Title: BT_3837 – ABC transporter ATP-binding protein, Bacteroides thetaiotaomicron

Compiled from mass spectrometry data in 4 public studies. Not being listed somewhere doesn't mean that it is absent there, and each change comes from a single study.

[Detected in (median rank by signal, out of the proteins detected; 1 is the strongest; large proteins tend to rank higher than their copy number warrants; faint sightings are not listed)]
• cultured cells (Bacteroides thetaiotaomicron with Agathobacter rectalis)	rank 590 of 2000 (1 study)
• cultured cells	rank 710 of 2000 (3 studies, 620 to 1100)

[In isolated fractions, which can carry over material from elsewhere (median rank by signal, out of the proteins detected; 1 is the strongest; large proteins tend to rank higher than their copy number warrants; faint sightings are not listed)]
• cultured cells, membranes	rank 400 of 3200 (1 study)